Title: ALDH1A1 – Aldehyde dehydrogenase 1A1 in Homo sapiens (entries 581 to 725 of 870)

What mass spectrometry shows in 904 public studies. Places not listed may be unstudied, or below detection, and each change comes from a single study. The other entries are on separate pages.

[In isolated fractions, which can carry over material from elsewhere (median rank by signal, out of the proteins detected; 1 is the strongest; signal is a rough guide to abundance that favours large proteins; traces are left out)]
• MDA-MB-468 cells, culture medium | #330 of 2400 (1 study)
• circulating angiogenic cells, culture medium | #230 of 1100 (1 study)
• HPDE6-C7 cells, cell-derived extracellular matrix | #160 of 570 (1 study)
• H1650 cells, culture medium | #190 of 730 (1 study)
• hippocampus, RIPA buffer extract | #470 of 4200 (1 study)
• retina, lysis buffer extract | #490 of 4400 (1 study)
• pancreatic cancer cell lines, cell surface | #440 of 3600 (1 study)
• MCF7 cells, extracellular vesicles | #380 of 2600 (1 study)
• prefrontal cortex, large extracellular vesicles | #260 of 1100 (1 study)
• kidney tubulointerstitium, cellular fraction | #360 of 2000 (1 study)
• aortic valve, extracellular vesicles | #240 of 900 (1 study)
• aorta, heparin cation exchange peak | #350 of 1900 (1 study)
• carotid atherosclerotic plaque, extracellular vesicles | #250 of 900 (1 study)
• MDA-MB-231 cells, extracellular vesicles | #250 of 840 (1 study)
• lung cancer cell lines, culture medium | #550 of 4100 (1 study)
• frontal cortex, aggregate-depleted supernatant | #340 of 1500 (1 study)
• lung, insoluble fraction | #320 of 1400 (1 study)
• keratinocytes, culture medium | #310 of 1200 (1 study)
• SW1573 cells, culture medium | #290 of 970 (1 study)
• pancreatic ductal adenocarcinoma cells, secretome | #530 of 3100 (1 study)
• iPSC-derived astrocytes, extracellular vesicles (Homo sapiens with JC polyomavirus) | #590 of 3600 (1 study)
• brain, total lysate | #320 of 1100 (1 study)
• aorta, whole extract | #340 of 1200 (1 study)
• iPSC-derived cardiomyocytes, culture medium | #380 of 1500 (1 study)
• aorta, anion exchange late peak | #340 of 1200 (1 study)
• saliva, extracellular vesicles | #340 of 1100 (1 study)
• LS1034 cells, culture medium | #810 of 5700 (1 study)
• retina, RIPA buffer extract | #740 of 4600 (1 study)
• ascites, extracellular vesicles | #450 of 1600 (2 studies, 380 to 520)
• blood plasma, depleted of abundant proteins | #530 of 2200 (2 studies, 500 to 560)
• HUVEC, extracellular matrix deposit | #490 of 1700 (1 study)
• lung, extracellular vesicles | #520 of 1800 (1 study)
• umbilical vein endothelial cells, mitochondria (Homo sapiens with Acinetobacter baumannii) | #660 of 2600 (1 study)
• MDS-L cells, nucleus | #720 of 2400 (1 study)
• HBEC34-KT cells, culture medium | #1100 of 5000 (1 study)
• cerebral cortex, synaptoneurosomes | #1200 of 5400 (1 study)

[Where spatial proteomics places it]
• cytosol | A549 cells
• cytoplasm | liver
• mitochondrion (UniProt gives cytoplasm and cytosol) | iNeurons

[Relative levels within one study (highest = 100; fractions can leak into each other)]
• kidney cancer cell lines 100, liver cancer cell lines 45, biliary tract cancer cell lines 21, thyroid cancer cells 16, down to urinary tract cancer cells 4
• HCC70 cells 100, SK-BR-3 cells 22, HCC1937 cells 17, HCC1954 cells 10, down to BT-549 cells 8
• CAL-51 cells 100, HCC1143 cells 15, HCC1419 cells 13, SUM149PT cells 7, down to T47D cells 5
• MDA-MB-468 cells 100, MDA-MB-231 cells 20, HCC2157 cells 20, HCC1937 cells 18, down to SUM185PE cells 15
• cortical neurons 100, neural progenitor cells 6, induced pluripotent stem cells 4
• hepatocytes 100, liver sinusoidal endothelial cells 12, Kupffer cells 8, hepatic stellate cells 4
• right atrium 100, left atrium 61, left ventricle 32
• foreskin fibroblasts 100, embryoid bodies 19, induced pluripotent stem cells 7
• HT-29 cells 100, induced pluripotent stem cells 4, RKO cells 4
• foreskin fibroblasts 100, embryoid bodies 30, embryonic stem cells 15
• foreskin fibroblasts 100, embryoid bodies 15, embryonic stem cells 12
• A-498 cells 100, Caki-2 cells 10, ACHN cells 7, ECRF24 cells 1, down to Caki-1 cells 1
• SET-2 cells 100, UT-7 cells 35, HEL92.1.7 cells 6, THP-1 cells 1, down to KG-1 cells 1
• 697 cells 100, MHH-CALL-3 cells 85, Kasumi-2 cells 45, COG-LL-319h cells 40, down to A3 cells 1
• TT cells 100
• foreskin fibroblasts 100, 2102Ep cells 1
• MKN cells 100, HFE cells 4
• white adipose tissue 100, adipocytes 71, stromal vascular fraction 35
• HuH-1 cells 100, Huh7 cells 44, PLC/PRF/5 cells 41, Hep3B cells 36, down to SNU-182 cells 1
• NCI-H2030 cells 100, K562 cells 31, MCF7 cells 2
• MIA PaCa-2 cells 100, AsPC-1 cells 12, Panc 10.05 cells 1, HPAC cells 1, down to PANC-1 cells 1
• A549 cells 100, HepG2 cells 26, K562 cells 3, Jurkat cells 1, down to MCF7 cells 1
• HuH-1 cells 100, Huh7 cells 44, PLC/PRF/5 cells 41, Hep3B cells 35, down to PH5CM-LTb1 cells 1
• IGROV1 cells 100, NIH:OVCAR-3 cells 23, OVSAHO cells 6, A2780 cells 6, down to JHOC-5 cells 3
• red blood cells 100, reticulocytes 41, bone marrow reticulocytes 23
• gastric tumor tissue 100, gastric tumor stroma 29, gastric tumor tissue immune cells 15
• fractions of DiFi cells: extracellular vesicles 100, heavy extracellular vesicles 5
• MOLM-16 cells 100, NOMO-1 cells 9, K562 cells 5
• terminal ileum 100, proximal colon 34, distal colon 15
• fractions of aorta: anion exchange late peak 100, whole extract 66, heparin cation exchange peak 43

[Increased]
• long-term zinc treatment vs untreated — human 22Rv1 prostate cancer cells — 280x (n=3)
• RTCB knockout vs non-targeting control, both pre-treated with interferon alpha — human A549 lung adenocarcinoma cells pre-treated with interferon alpha — 1.5x (n=4)
• SARS-CoV-2 infection (24 h) vs mock — human A549-ACE2 cells — 1.6x (n=4)
• COVID-19 patients vs healthy controls — high-abundance-protein-depleted serum from adult humans — 1.3x (n=7)
• paraquat (100 µM, 24 h) vs untreated — primary human brain microvascular endothelial cells — 1.6x (n=3)
• 100 µM paraquat (24 h) vs untreated — primary human brain microvascular endothelial cells expanded in culture — 2.7x (n=3)
• SARS-CoV-2 infection (24 h) vs mock — human Calu-3 cells — 1.3x (n=3)
• day 25 vs day 0 of differentiation — human cerebral organoids derived from stem cells — 2.2x (n=4)
• day 43 vs day 0 of differentiation — human cerebral organoids derived from stem cells — 2.5x (n=4)
• day 70 vs day 0 of differentiation — human cerebral organoids derived from stem cells — 3.1x (n=4)
• day 120 vs day 0 of differentiation — human cerebral organoids derived from stem cells — 6.5x (n=4)
• doxycycline-induced EWSR1-FLI1 knockdown vs untreated — human CHLA-10 Ewing sarcoma cells with doxycycline-inducible EWSR1-FLI1 shRNA — 5.6x (n=3)
• doxycycline-induced EWSR1-ERG knockdown vs untreated — human CHLA-25 Ewing sarcoma cells with doxycycline-inducible EWSR1-ERG shRNA — 1.8x (n=3)
• 1% O2 vs 20% O2 for 7 days — primary human coronary artery endothelial cells cultured for 7 days — 2.4x (n=5)
• neurons vs neural progenitor cells — cortical neurons differentiated from human induced pluripotent stem cells vs neural progenitor cells differentiated from human induced pluripotent stem cells — 15x (n=6)
• 30 days of differentiation vs undifferentiated stem cells — human neocortex-derived neuroepithelial stem cell cultures — 1.7x (n=3)
• 60 days of differentiation vs undifferentiated stem cells — human neocortex-derived neuroepithelial stem cell cultures — 2.4x (n=3)
• 90 days of differentiation vs undifferentiated stem cells — human neocortex-derived neuroepithelial stem cell cultures — 2.9x (n=3)
• 120 days of differentiation vs undifferentiated stem cells — human neocortex-derived neuroepithelial stem cell cultures — 2.5x (n=2)
• embryoid bodies vs iPSCs — embryoid bodies differentiated from human hi12 iPSCs vs human hi12 induced pluripotent stem cells — 2.6x (n=3)
• embryoid body differentiation vs undifferentiated stem cells — embryoid bodies differentiated from human H9 embryonic stem cells vs human H9 embryonic stem cells — 1.9x (n=3)
• UVA irradiation (7 days) vs unirradiated — primary normal human epidermal keratinocytes (NHEK) expanded in culture — 4.3x (n=3)
• Barrett's esophagus vs normal esophagus — esophageal biopsies from humans — 9.9x (n=5)
• doxycycline-induced EWSR1-FLI1 knockdown vs untreated — human EW-1 Ewing sarcoma cells with doxycycline-inducible EWSR1-FLI1 shRNA — 2.8x (n=3)
• doxycycline-induced EWSR1-FLI1 knockdown vs untreated — human EW-22 Ewing sarcoma cells with doxycycline-inducible EWSR1-FLI1 shRNA — 2.2x (n=3)
• doxycycline-induced EWSR1-FLI1 knockdown vs untreated — human EW-24 Ewing sarcoma cells with doxycycline-inducible EWSR1-FLI1 shRNA — 1.7x (n=3)
• doxycycline-induced EWSR1-ERG knockdown vs untreated — human EW-3 Ewing sarcoma cells with doxycycline-inducible EWSR1-ERG shRNA — 5.1x (n=3)
• doxycycline-induced EWSR1-FLI1 knockdown vs untreated — human EW-7 Ewing sarcoma cells with doxycycline-inducible EWSR1-FLI1 shRNA — 5.7x (n=3)
• cerebral amyloid angiopathy vs non-demented controls (Braak 0-3) — frontal cortex tissue homogenates from human donors — 1.7x (n=5)
• HSV-1 infection 36 h vs 0 h — human gingival fibroblasts cultured in vitro — 1.9x (n=3)
• HSV-1 infection 48 h vs 0 h — human gingival fibroblasts cultured in vitro — 2x (n=3)
• HSV-1 infection 72 h vs 0 h — human gingival fibroblasts cultured in vitro — 2.1x (n=3)
• 5 µM DDI199 (48 h) vs untreated — patient-derived GNS166 glioma stem cells — 3.2x (n=3)
• 5 µM FRB44 vs untreated — patient-derived GNS166 glioma stem cells cultured as adherent neural stem cell cultures — 1.8x (n=4)
• gefitinib-resistant HCC827/GR vs parental HCC827 — human HCC827 lung adenocarcinoma cells — 190x (n=3)
• chronic heat stress 39 °C for 4 days vs 37 °C, Hsp90β knockout — human HEK293T cells — 2.8x (n=3)
• PNPLA3-I148M vs wild-type PNPLA3 — human Hep3B hepatoma cells with endogenous PNPLA3 (HiBiT-tagged) — 1.6x (n=8)
• PNPLA3-I148M vs wild-type PNPLA3, both treated with oleic acid for 16 h — human Hep3B hepatoma cells with endogenous PNPLA3 (HiBiT-tagged) — 1.9x (n=8)
• day 12 of HC3X differentiation vs day 0 undifferentiated — human induced pluripotent stem cells undergoing hepatogenic differentiation — 160x (n=4)
• HNF4A SUMO consensus motif mutant (K365R, D367A) vs wild type, at day 9 — hepatic progenitor cells (day 9 of differentiation) derived from human embryonic stem cells — 1.5x (n=4)
• HNF4A DNA-binding domain deletion vs wild type, at day 16 — immature hepatocytes (day 16 of differentiation) derived from human embryonic stem cells — 2x (n=4)
• poliovirus (4 h) vs mock — polysomes isolated from human Huh7 cells — 2.1x (n=3)
• induced hepatocytes vs iPSCs, both control — induced hepatocytes differentiated from human iPSCs in culture vs human induced pluripotent stem cells — 8.5x (n=5)
• Ngn2-induced neurons (18 days) vs hiPSCs — human hiPSC-derived Ngn2-induced neurons vs human hiPSCs — 110x (n=2)
• day 6 vs day 0 of neuronal differentiation — H9 human embryonic stem cells differentiating into induced neurons by NGN2 induction — 1.4x (n=2)
• day 8 vs day 0 of neuronal differentiation — H9 human embryonic stem cells differentiating into induced neurons by NGN2 induction — 14x (n=2)
• day 10 vs day 0 of neuronal differentiation — H9 human embryonic stem cells differentiating into induced neurons by NGN2 induction — 12x (n=2)
• day 12 vs day 0 of neuronal differentiation — H9 human embryonic stem cells differentiating into induced neurons by NGN2 induction — 11x (n=2); this study has 4 more such comparisons
• day 7 of neuronal induction vs undifferentiated iPSCs — human iPSC-derived cells carrying doxycycline-inducible NGN2, cultured feeder-free — 3.6x (n=3)
• day 14 of neuronal induction vs undifferentiated iPSCs — human iPSC-derived cells carrying doxycycline-inducible NGN2, cultured feeder-free — 16x (n=3)
• iPSC 201B7 vs parental dermal fibroblasts — human induced pluripotent stem cells 201B7 vs human dermal fibroblasts HDF1388 in culture — 2.3x (n=3)
• day 60 vs day 5 of maturation, cTnC D65A mutant — human iPSC-derived cardiomyocytes — 41x (n=3)
• day 7 of neuronal differentiation vs undifferentiated iPSCs — human KOLF2.1J iPSCs differentiated into neurons in culture — 6.1x (n=5)
• day 10 of neuronal differentiation vs undifferentiated iPSCs — human KOLF2.1J iPSCs differentiated into neurons in culture — 6.5x (n=5)
• day 14 of neuronal differentiation vs undifferentiated iPSCs — human KOLF2.1J iPSCs differentiated into neurons in culture — 12x (n=5)
• day 21 of neuronal differentiation vs undifferentiated iPSCs — human KOLF2.1J iPSCs differentiated into neurons in culture — 15x (n=5)
• day 28 of neuronal differentiation vs undifferentiated iPSCs — human KOLF2.1J iPSCs differentiated into neurons in culture — 15x (n=5)
• day 11 of differentiation vs day 0 iPSCs — human Ff-I01 iPSCs differentiated into hepatocyte-like cells in 2D culture — 19x (n=3)
• day 13 of differentiation vs day 0 iPSCs — human Ff-I01 iPSCs differentiated into hepatocyte-like cells in 2D culture — 38x (n=3)
• day 17 of differentiation vs day 0 iPSCs — human Ff-I01 iPSCs differentiated into hepatocyte-like cells in 2D culture — 19x (n=2)
• day 21 of differentiation vs day 0 iPSCs — human Ff-I01 iPSCs differentiated into hepatocyte-like cells in 2D culture — 47x (n=3)
• basal-out suspension culture vs Matrigel culture, both in differentiation medium for 6 days — human jejunal enteroids derived from adult stem cells — 4.1x (n=4)
• apical-out suspension culture vs Matrigel culture, both in differentiation medium for 6 days — human jejunal enteroids derived from adult stem cells — 11x (n=4)
• imatinib vs untreated in K562 — human K562 chronic myeloid leukemia cells and their imatinib-resistant derivative ImR — 1.5x (n=4)
• day 18 vs day 14 of differentiation — iPSC-derived human kidney organoids, cellular fraction — 11x (n=3)
• hepatocellular carcinoma vs intrahepatic cholangiocarcinoma on normal liver — fresh-frozen tumour tissue from patients with liver or bile duct cancers — 5.5x (n=6)
• recurrence vs non-recurrence of hepatocellular carcinoma — distant normal liver tissue (>5 cm from tumour edge) of hepatocellular carcinoma patients — 1.9x (n=3)
• M1 macrophages vs monocytes — monocyte-derived myeloid cells from healthy human blood donors vs monocytes from healthy human blood donors — 16x (n=3)
• M2 macrophages vs monocytes — monocyte-derived myeloid cells from healthy human blood donors vs monocytes from healthy human blood donors — 13x (n=3)
• doxycycline-induced EWSR1-FLI1 knockdown vs untreated — human MHH-ES-1 Ewing sarcoma cells with doxycycline-inducible EWSR1-FLI1 shRNA — 6.5x (n=3)
• M2a (M-CSF, then IL-4 and IL-13) vs M1 (GM-CSF, then LPS and IFN-γ) — primary human monocyte-derived macrophages differentiated in vitro from blood CD14+ monocytes — 4.9x (n=4)
• M2c (M-CSF, then IL-10) vs M1 (GM-CSF, then LPS and IFN-γ) — primary human monocyte-derived macrophages differentiated in vitro from blood CD14+ monocytes — 5.1x (n=4)
• differentiation time point 10 vs time point 1 — human iPSC-derived patterned motor neurons — 9.4x (n=2)
• sotorasib (5 days) vs DMSO — human pancreatic ductal adenocarcinoma cells — 1.6x (n=3)
• day 59 duct-like organoids vs day 13 pancreatic progenitors — pancreatic cells differentiated in vitro from human embryonic stem cell line HUES8 — 18x (n=3)
• 500 nM brequinar (7 days) vs DMSO — human PaTu-8902 pancreatic cancer cells — 1.6x (n=3)